Proteome of immortalized marmoset testicular peritubular cells after DMSO vehicle treatment (rows 1–434 of 2173)

Testicular peritubular cells are smooth-muscle-like myoid cells that wrap the seminiferous tubules and contract to move sperm and fluid. This line was derived from common marmoset (Callithrix jacchus) testis and immortalized with human telomerase. It was grown in serum-containing medium, exposed to the DMSO vehicle for 24 h, and then cultured for 10 more days before being lysed as whole cells.

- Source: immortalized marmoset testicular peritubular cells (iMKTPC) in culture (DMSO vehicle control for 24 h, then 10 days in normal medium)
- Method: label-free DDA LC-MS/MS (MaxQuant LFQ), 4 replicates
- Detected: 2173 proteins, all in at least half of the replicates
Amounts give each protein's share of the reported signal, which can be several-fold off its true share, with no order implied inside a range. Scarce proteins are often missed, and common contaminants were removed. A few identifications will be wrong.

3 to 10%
LOC100409006 (Actin gamma 1); VIM (Vimentin).

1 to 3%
A0A2R8MIV5 (Tr-type G domain-containing protein); AHNAK (PDZ domain-containing protein); ANXA2 (Annexin); FLNA (Filamin A); LGALS1 (Galectin); MYH9 (Uncharacterized protein); PRDX1 (Peroxiredoxin-1); TAGLN (Transgelin).

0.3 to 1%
ACTA2 (Actin alpha 2, smooth muscle); ACTN4 (Actinin alpha 4); ALDOA (Fructose-bisphosphate aldolase); ANXA5 (Annexin); CALD1 (Uncharacterized protein); CAP1 (Adenylyl cyclase-associated protein); CCN2 (Cellular communication network factor 2); CFL1 (Cofilin, non-muscle isoform); CLTC (Clathrin heavy chain).
EEF2 (Elongation factor 2); ENO1 (2-phospho-D-glycerate hydro-lyase); F6YZY0 (L-lactate dehydrogenase); F7EMI9 (Glyceraldehyde-3-phosphate dehydrogenase); F7HV51 (Thymosin beta); F7HYF7 (14_3_3 domain-containing protein); FLNC (Filamin C); GSN (Actin-depolymerizing factor); HIST2H2BE (Histone H2B).
HSP90AB1 (Heat shock protein 90 alpha family class B member 1); HSP90B1 (Heat shock protein 90 beta family member 1); HSPA5 (78 kDa glucose-regulated protein); HSPA8 (Heat shock protein family A (Hsp70) member 8); HSPD1 (60 kDa chaperonin); IGFBP3 (Insulin-like growth factor-binding protein 3); LMNA (Lamin isoform A); LOC100408928 (Peptidyl-prolyl cis-trans isomerase); LOC100411672 (40S ribosomal protein S27a).
LOC100414342 (Histone H2A); LOC103792212 (Histone H4); MSN (Moesin); MYL6 (Myosin light chain 6); P4HB (Protein disulfide-isomerase); PDIA3 (Protein disulfide-isomerase); PFN1 (Profilin); PKM (Pyruvate kinase); PLEC (Plectin).
S100A6 (Protein S100); SERPINH1 (Collagen-binding protein); SPTAN1 (Uncharacterized protein); THBS1 (Uncharacterized protein); TLN1 (Talin 1); TPI1 (Triosephosphate isomerase); TPM1 (Tropomyosin alpha-1 chain isoform 4); TUBA1B (Tubulin alpha chain); TUBB4B (Tubulin beta chain).
VCL (Metavinculin); YWHAE (14-3-3 protein epsilon).

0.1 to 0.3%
A0A2R8N052 (60S ribosomal protein L6); A0A2R8NFA6 (ADF-H domain-containing protein); A0A5F4W9K1 (Prosaposin); ACLY (ATP-citrate synthase); ACTN1 (Actinin alpha 1); AKAP12 (A-kinase anchoring protein 12); ALDH1A1 (Aldehyde dehydrogenase 1 family member A1); ANXA1 (Annexin); ANXA6 (Annexin); ATP1A1 (Sodium/potassium-transporting ATPase subunit alpha); ATP5A1 (ATP synthase subunit alpha); CALB2 (Calretinin).
CALM2 (Calmodulin); CALR (Calreticulin); CALU (Calumenin); CANX (Calnexin); CAPG (Macrophage-capping protein); CAPN2 (Calcium-activated neutral proteinase 2); CAPNS1 (Calcium-activated neutral proteinase small subunit); CAV1 (Caveolin-1); CCT8 (CCT-theta); CKAP4 (Cytoskeleton-associated protein 4); CLIC1 (Chloride intracellular channel protein); CLIC4 (Chloride intracellular channel protein).
COL1A1 (Collagen alpha-1(I) chain preproprotein); CORO1B (Coronin); CSE1L (Chromosome segregation 1-like protein); CSTB (Cystatin-B); DPYSL3 (Dihydropyrimidinase like 3); DSTN (Actin-depolymerizing factor); DYNC1H1 (Dynein cytoplasmic 1 heavy chain 1); EEF1D (Eukaryotic translation elongation factor 1 delta); EIF4A1 (RNA helicase); F6PT35 (GTP-binding nuclear protein Ran); F6XD17 (Uncharacterized protein); F7E965 (ATP synthase subunit beta).
FLNB (Filamin-B isoform 4); FN1 (Fibronectin); GANAB (Glucosidase II alpha subunit); GPI (Glucose-6-phosphate isomerase); HIST1H1E (Histone H1.4); HIST1H2BF (Histone H2B); HNRNPA2B1 (Heterogeneous nuclear ribonucleoproteins A2/B1); HNRNPK (Heterogeneous nuclear ribonucleoprotein K); HSP90AA1 (HATPase_c domain-containing protein); HSPA9 (75 kDa glucose-regulated protein); IQGAP1 (IQ motif containing GTPase activating protein 1); ITGB1 (Integrin beta).
KRT2 (IF rod domain-containing protein); LDHB (L-lactate dehydrogenase); LOC100390849 (10 kDa heat shock protein, mitochondrial); LOC100413207 (Histone H3); LOC103787205 (Protein S100); LRP1 (LDL receptor related protein 1); MAP4 (Microtubule-associated protein); MDH2 (Malate dehydrogenase); MVP (Major vault protein); MYL12B (Myosin light chain 12B); MYOF (Uncharacterized protein); NME1 (Nucleoside diphosphate kinase).
NPM1 (Nucleophosmin isoform 3); NPR3 (ANF_receptor domain-containing protein); PDLIM5 (PDZ and LIM domain 5); PG (Phosphoglycerate mutase); PGK1 (Phosphoglycerate kinase); PHGDH (D-3-phosphoglycerate dehydrogenase); PLIN3 (Perilipin); PLS3 (Plastin-3 isoform 1); PPIB (Peptidyl-prolyl cis-trans isomerase); PRDX2 (Peroxiredoxin-2 isoform a); PRDX6 (Peroxiredoxin-6); PSMD11 (26S proteasome non-ATPase regulatory subunit 11).
PTRF (Polymerase I and transcript release factor); RNH1 (Ribonuclease inhibitor); RPL13 (60S ribosomal protein L13); RPS18 (40S ribosomal protein S18); RPS3 (40S ribosomal protein S3); RPS3A (Small ribosomal subunit protein eS1); RPS4X (40S ribosomal protein S4); RRBP1 (Ribosome binding protein 1); SLC25A6 (ADP/ATP translocase); SOD1 (Superoxide dismutase [Cu-Zn]); SPTBN1 (Spectrin beta chain); SQOR (Sulfide:quinone oxidoreductase, mitochondrial).
TAGLN2 (Transgelin); TCP1 (CCT-alpha); TKT (Transketolase); TPM2 (Tropomyosin beta chain isoform 1); TPM3 (Tropomyosin 3); TPM4 (Tropomyosin 4); TUBB (Tubulin beta chain); UCHL1 (Ubiquitin carboxyl-terminal hydrolase); VCP (15S Mg(2+)-ATPase p97 subunit); WDR1 (WD_REPEATS_REGION domain-containing protein); YWHAB (14-3-3 protein beta/alpha); YWHAQ (14-3-3 protein theta).

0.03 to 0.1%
A0A2R8M359 (Ras-related protein Rab-7a); A0A2R8M8X8 (40S ribosomal protein S27); A0A2R8MC31 (GST class-pi); A0A2R8MFF3 (40S ribosomal protein S25); A0A2R8MFI6 (Calponin); A0A2R8MNC4 (60S ribosomal protein L7a); A0A2R8MRA3 (Tubulin tyrosine ligase like 3); A0A2R8MWZ9 (40S ribosomal protein S2); A0A5F4VW57 (Ribosomal protein L15); A0A5F4W0B3 (Uncharacterized protein); A0A5F4W923 (Histone domain-containing protein); AARS (Alanine--tRNA ligase); ACADVL (Acyl-CoA dehydrogenase very long chain); ACO2 (Aconitate hydratase, mitochondrial); ACOT9 (Acyl-CoA thioesterase 9).
ACTR1A (Uncharacterized protein); ACTR2 (Actin related protein 2); ACTR3 (Actin-like protein 3); ADD1 (Alpha-adducin isoform b); AHCY (Adenosylhomocysteinase isoform 1); AHNAK2 (AHNAK nucleoprotein 2); AKR1A1 (Alcohol dehydrogenase); AKR1B1 (Aldo_ket_red domain-containing protein); ALDH1A3 (Aldehyde dehydrogenase 1 family member A3); ALDH2 (Aldehyde dehydrogenase, mitochondrial isoform 1); ANXA3 (Annexin); ANXA4 (Annexin); ANXA7 (Annexin); AP2B1 (AP complex subunit beta); ARCN1 (Coatomer subunit delta).
ARF3 (ADP-ribosylation factor 3); ARF4 (ADP-ribosylation factor 4); ARHGAP1 (Rho GTPase-activating protein 1); ARHGDIA (Rho GDP-dissociation inhibitor 1 isoform a); ARPC1B (Actin-related protein 2/3 complex subunit); ARPC2 (Arp2/3 complex 34 kDa subunit); ARPC3 (Actin-related protein 2/3 complex subunit 3); ATIC (5-aminoimidazole-4-carboxamide ribonucleotide formyltransferase); ATL3 (Atlastin-3); ATP2A2 (Calcium-transporting ATPase); ATP2B4 (Calcium-transporting ATPase); ATP5F1C (ATP synthase subunit gamma); ATP5PO (ATP synthase peripheral stalk subunit OSCP, mitochondrial); BCAP31 (B-cell receptor-associated protein); CAMK2D (Calcium/calmodulin-dependent protein kinase).
CAND1 (Cullin associated and neddylation dissociated 1); CAPN1 (Calcium-activated neutral proteinase 1); CAPZB (F-actin-capping protein subunit beta); CCT2 (CCT-beta); CCT3 (T-complex protein 1 subunit gamma); CCT4 (T-complex protein 1 subunit delta); CCT5 (CCT-epsilon); CCT6A (T-complex protein 1 subunit zeta isoform a); CCT7 (T-complex protein 1 subunit eta); CD44 (CD44 antigen); CD59 (CD59 glycoprotein); CDC42 (Cell division control protein 42 homolog); CLTA (Clathrin light chain); CNN1 (Calponin); CNN3 (Calponin).
COL12A1 (Collagen type XII alpha 1 chain); COL1A2 (Collagen alpha-2(I) chain); COPA (Coatomer subunit alpha); COPB2 (Coatomer subunit beta); COPG1 (Coatomer subunit gamma); CORO1C (Coronin); CRIP2 (Cysteine rich protein 2); CS (Citrate synthase); CTNNA1 (Catenin alpha 1); CTPS1 (CTP synthase); CTSB (Cathepsin B); CTSD (Cathepsin D); CTTN (Cortactin); CYB5R3 (NADH-cytochrome b5 reductase); DAB2 (Disabled homolog 2 isoform 2).
DBI (Acyl-CoA-binding protein isoform 3); DCTN1 (Dynactin subunit 1); DDAH1 (Dimethylargininase); DDOST (Dolichyl-diphosphooligosaccharide--protein glycosyltransferase 48 kDa subunit); DDX17 (RNA helicase); DDX39B (RNA helicase); DDX3X (RNA helicase); DHX9 (DEAH box protein 9); DPYSL2 (Dihydropyrimidinase-related protein 2); EEA1 (Uncharacterized protein); EEF1G (Elongation factor 1-gamma); EHD2 (EH domain containing 2); EIF3A (Eukaryotic translation initiation factor 3 subunit A); EIF3B (Eukaryotic translation initiation factor 3 subunit B); EIF4G1 (Eukaryotic translation initiation factor 4 gamma 1).
EPB41L2 (FERM domain-containing protein); EPRS1 (Glutamyl-tRNA synthetase); ERP44 (Thioredoxin domain-containing protein); EZR (Ezrin); F6QG08 (Peroxiredoxin-5); F6VWQ9 (60S ribosomal protein L4); F7AKB9 (Voltage-dependent anion-selective channel protein 1); F7GA31 (Dolichyl-diphosphooligosaccharide--protein glycosyltransferase subunit 1); F7IBT5 (40S ribosomal protein S6); F7IPU5 (Septin); FERMT2 (Fermitin family homolog 2 isoform 1); FKBP10 (Peptidylprolyl isomerase); FKBP1A (Peptidylprolyl isomerase); FKBP9 (Peptidylprolyl isomerase); FSCN1 (Fascin).
GARS1 (Diadenosine tetraphosphate synthetase); GDI2 (Rab GDP dissociation inhibitor); GLO1 (Lactoylglutathione lyase); GLUD1 (Glutamate dehydrogenase (NAD(P)(+))); GNAI2 (Uncharacterized protein); GNB1 (Guanine nucleotide-binding protein G(I)/G(S)/G(T) subunit beta-1); GOT2 (Aspartate aminotransferase); GRN (Granulin precursor); GSTO1 (Glutathione-dependent dehydroascorbate reductase); H1-5 (H15 domain-containing protein); H6PD (Uncharacterized protein); H9KX67 (Large ribosomal subunit protein uL3); HADHA (Enoyl-CoA hydratase); HADHB (Hydroxyacyl-CoA dehydrogenase trifunctional multienzyme complex subunit beta); HDLBP (High density lipoprotein binding protein).
HK1 (Hexokinase); HMGB1 (High mobility group protein B1); HMOX1 (Heme oxygenase); HNRNPA3 (Heterogeneous nuclear ribonucleoprotein A3); HNRNPC (RRM domain-containing protein); HNRNPD (Heterogeneous nuclear ribonucleoprotein D0 isoform c); HNRNPH1 (Uncharacterized protein); HNRNPL (Heterogeneous nuclear ribonucleoprotein L); HNRNPM (Heterogeneous nuclear ribonucleoprotein M); HNRNPU (Heterogeneous nuclear ribonucleoprotein U isoform a); HSPA4 (Heat shock 70 kDa protein 4); HSPB1 (Heat shock 27 kDa protein); HSPH1 (Heat shock 110 kDa protein); HYOU1 (Hypoxia up-regulated 1); IDH2 (Isocitrate dehydrogenase).
IGF2R (Insulin like growth factor 2 receptor); IKBIP (Inhibitor of nuclear factor kappa-B kinase-interacting protein isoform 1); ILF3 (Interleukin enhancer binding factor 3); IPO5 (Importin 5); KIF5B (Kinesin-like protein); KPNB1 (Karyopherin subunit beta 1); KTN1 (Kinectin 1); LAMP1 (Lysosomal associated membrane protein 1); LAP3 (Cysteinylglycine-S-conjugate dipeptidase); LASP1 (LIM and SH3 domain protein 1); LGALS3 (Galectin); LMNB1 (Lamin-B1 isoform 1); LMO7 (LIM domain 7); LOC100390238 (Large ribosomal subunit protein uL30); LOC100403816 (Ubiquitin-conjugating enzyme E2 N).
LOC100405643 (60S ribosomal protein L12); LOC100407326 (40S ribosomal protein S11); LOC100410631 (40S ribosomal protein S12); LOC100413454 (Helix-destabilizing protein); LOC100413757 (40S ribosomal protein S19); LOC100415625 (60S ribosomal protein L32); LOC103794477 (60S ribosomal protein L28); LOC103795068 (UDP-glucose 6-dehydrogenase); LOC103795977 (Cysteine-rich protein 1); LPP (Lipoma-preferred partner isoform a); LRRFIP1 (LRR binding FLII interacting protein 1); MAOB (Amine oxidase); MAP1B (Microtubule associated protein 1B); MAPK1 (Mitogen-activated protein kinase); MAPRE1 (APC-binding protein EB1).
MARCKS (Myristoylated alanine-rich C-kinase substrate); MDH1 (Malate dehydrogenase); MTHFD1 (C-1-tetrahydrofolate synthase, cytoplasmic); MYO1C (Myosin IC); NCL (Nucleolin); NME2 (Nucleoside diphosphate kinase); NONO (Non-POU domain containing octamer binding); NUDC (Nuclear distribution protein C homolog); P4HA1 (Procollagen-proline 4-dioxygenase); PA2G4 (Proliferation-associated protein 2G4); PABPC1 (Polyadenylate-binding protein); PALLD (Palladin, cytoskeletal associated protein); PCBP1 (Poly(RC)-binding protein 1); PDCD6IP (Programmed cell death 6 interacting protein); PDGFRA (Platelet-derived growth factor receptor alpha).
PDIA4 (Protein disulfide-isomerase A4); PDIA6 (Protein disulfide-isomerase A6); PDLIM7 (Uncharacterized protein); PEBP1 (Phosphatidylethanolamine-binding protein 1 preproprotein); PFKP (ATP-dependent 6-phosphofructokinase); PGD (6-phosphogluconate dehydrogenase, decarboxylating); PGM2 (Phosphoglucomutase-2); PGRMC1 (Progesterone receptor membrane component 1); PHB (Prohibitin); PLOD3 (Procollagen-lysine 5-dioxygenase); PPP1CA (Serine/threonine-protein phosphatase); PPP2R1A (Serine/threonine-protein phosphatase 2A 65 kDa regulatory subunit A alpha isoform); PRKCDBP (Caveolae associated protein 3); PRKCSH (Glucosidase 2 subunit beta); PRKDC (DNA-dependent protein kinase catalytic subunit).
PSMA1 (Proteasome subunit alpha type); PSMA6 (Proteasome subunit alpha type); PSMA7 (Proteasome subunit alpha type); PSMC2 (26S proteasome AAA-ATPase subunit RPT1); PSMD13 (26S proteasome non-ATPase regulatory subunit 13); PSMD2 (26S proteasome non-ATPase regulatory subunit 2); PSME1 (Proteasome activator complex subunit 1 isoform 2); PTBP1 (Polypyrimidine tract-binding protein 1); PTGES3 (CS domain-containing protein); RAB11B (RAB11B, member RAS oncogene family); RAB1B (Ras-related protein Rab-1B); RAB6A (RAB6A, member RAS oncogene family); RAC1 (Rac family small GTPase 1); RACK1 (WD_REPEATS_REGION domain-containing protein); RAD23B (UV excision repair protein RAD23).
RAP1B (Uncharacterized protein); RBP4 (Apolipoprotein D); RCN1 (Reticulocalbin-1); REEP5 (Receptor expression-enhancing protein); RHOA (Transforming protein RhoA); RPL10 (Ribosomal_L16 domain-containing protein); RPL10A (Ribosomal protein); RPL11 (60S ribosomal protein L11); RPL17 (60S ribosomal protein L17); RPL18 (Ribosomal_L18e/L15P domain-containing protein); RPL22 (Uncharacterized protein); RPL23A (Ribosomal_L23eN domain-containing protein); RPL26L1 (60S ribosomal protein L26-like 1); RPL27 (60S ribosomal protein L27); RPL27A (60S ribosomal protein L27a).
RPL31 (60S ribosomal protein L31); RPL35 (60S ribosomal protein L35); RPL36 (60S ribosomal protein L36); RPL5 (Ribosomal_L18_c domain-containing protein); RPL8 (60S ribosomal protein L8); RPLP0 (RL10P_insert domain-containing protein); RPLP2 (60S acidic ribosomal protein P2); RPS13 (40S ribosomal protein S13); RPS14 (40S ribosomal protein S14); RPS15A (40S ribosomal protein S15a); RPS16 (Uncharacterized protein); RPS20 (40S ribosomal protein S20); RPS21 (40S ribosomal protein S21); RPS7 (40S ribosomal protein S7); RPS8 (40S ribosomal protein S8).
RPS9 (40S ribosomal protein S9); RPSA (40S ribosomal protein SA); RTCB (RNA-splicing ligase RtcB homolog); RTN4 (Reticulon); S100A4 (Protein S100); SEC31A (WD_REPEATS_REGION domain-containing protein); SEPT2 (Septin); SEPTIN11 (Septin); SEPTIN9 (Septin-type G domain-containing protein); SERPINE1 (SERPIN domain-containing protein); SFPQ (Splicing factor, proline-and glutamine-rich); SHMT2 (Serine hydroxymethyltransferase); SLC25A3 (Uncharacterized protein); SND1 (Staphylococcal nuclease domain-containing protein); SNX3 (Sorting nexin-3).
SPARC (Osteonectin); ST13 (Hsc70-interacting protein); STIP1 (Stress-induced-phosphoprotein 1); SYNCRIP (Heterogeneous nuclear ribonucleoprotein Q isoform 6); TALDO1 (Transaldolase); TARS1 (Threonyl-tRNA synthetase); TBCA (Tubulin-specific chaperone A); TFRC (Transferrin receptor protein 1); TJP1 (Uncharacterized protein); TMEM43 (Transmembrane protein 43); TPT1 (TCTP domain-containing protein); TSNAX (Translin-associated protein X); TUFM (Elongation factor Tu); TXN (Thioredoxin); TXNDC5 (Thioredoxin domain containing 5).
UBA1 (Ubiquitin-activating enzyme E1); UGGT1 (UDP-glucose glycoprotein glucosyltransferase 1); USO1 (General vesicular transport factor p115); VAT1 (Vesicle amine transport 1); VDAC2 (Outer mitochondrial membrane protein porin 2); VPS35 (Vacuolar protein sorting-associated protein 35); WARS (Tryptophan--tRNA ligase, cytoplasmic); XRCC6 (ATP-dependent DNA helicase 2 subunit 1); YARS1 (Tyrosine--tRNA ligase); YBX1 (Nuclease-sensitive element-binding protein 1); ZYX (Zyxin).

Actin, vimentin, filamin A and transgelin lead the list, with smooth muscle actin (ACTA2), caldesmon and tropomyosin also high, as expected for contractile myoid cells. Secreted matrix-related proteins such as thrombospondin 1, CCN2 and IGFBP3 are also prominent.